At3g51010 – unknown protein in Arabidopsis thaliana [AT3G51010]

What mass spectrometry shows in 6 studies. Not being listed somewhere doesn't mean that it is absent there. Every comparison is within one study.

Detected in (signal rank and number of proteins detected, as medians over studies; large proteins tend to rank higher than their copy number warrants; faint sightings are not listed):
cultured cells  rank 1300 of 2800 (1 study)
cell suspension culture  rank 1900 of 4800 (1 study)

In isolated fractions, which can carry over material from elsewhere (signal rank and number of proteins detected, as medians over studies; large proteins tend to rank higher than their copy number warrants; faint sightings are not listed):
root, plasma membrane  rank 970 of 4800 (1 study)

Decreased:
nitrogen starvation vs control with nitrogen, in Arabidopsis thaliana Col-0 plants: 1.9-fold (n=4)

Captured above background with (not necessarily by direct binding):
CRWN2-TurboID pull-down vs wild-type control, in streptavidin pull-downs from one-week-old Arabidopsis thaliana seedlings: 2.2-fold (n=3)
CRWN3-TurboID pull-down vs wild-type control, in streptavidin pull-downs from one-week-old Arabidopsis thaliana seedlings: 2.3-fold (n=3)
TurboID-ROP6 pull-down vs TurboID-YFP alone, both IAA-treated, in streptavidin pull-downs from 7-day-old Arabidopsis thaliana seedlings expressing TurboID-Venus-ROP6 vs streptavidin pull-downs from 7-day-old Arabidopsis thaliana seedlings expressing TurboID-YFP: 2.7-fold (n=3)